**FTN_1061 Acid phosphatase, HAD superfamily protein in Francisella tularensis [A0Q6T3]**

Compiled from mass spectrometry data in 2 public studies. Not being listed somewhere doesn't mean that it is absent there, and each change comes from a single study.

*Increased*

- ldcF deletion vs wild type — Francisella novicida U112 (CIP56.12) bacterial cultures grown in MMH medium to late logarithmic phase — 1.9x (n=5)

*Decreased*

- lpxD1 null mutant vs wild type, both at 21 °C — membrane-enriched fraction of Francisella tularensis subsp. novicida U112 cultures — 3.3x (n=3)
- lpxD1 null mutant vs wild type, both at 25 °C — membrane-enriched fraction of Francisella tularensis subsp. novicida U112 cultures — 1.9x (n=3)